pbp2 – Penicillin binding protein 2 in Staphylococcus aureus

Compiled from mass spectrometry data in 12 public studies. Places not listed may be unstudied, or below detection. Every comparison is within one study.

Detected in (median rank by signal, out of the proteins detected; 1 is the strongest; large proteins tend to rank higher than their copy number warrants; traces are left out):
cultured cells — #250 of 1300 (10 studies, middle half 210 to 330)

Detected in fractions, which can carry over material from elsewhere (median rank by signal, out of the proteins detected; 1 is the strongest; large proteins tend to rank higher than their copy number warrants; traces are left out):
cultured cells, cell surface — #33 of 560 (1 study)
cultured cells, cytoplasm — #120 of 730 (1 study)
cultured cells, culture medium — #270 of 1400 (1 study)

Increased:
6 h vs 3 h of growth — secreted proteins from Staphylococcus aureus USA300 LAC cultures grown in TSB — 1.6-fold (n=4)
growth in milk vs growth on BHI — Staphylococcus aureus JE2 (MRSA) cultures grown on agar — 2.5-fold (n=5)
growth in milk vs growth on bovine serum — Staphylococcus aureus JE2 (MRSA) cultures grown on agar — 2.8-fold (n=5)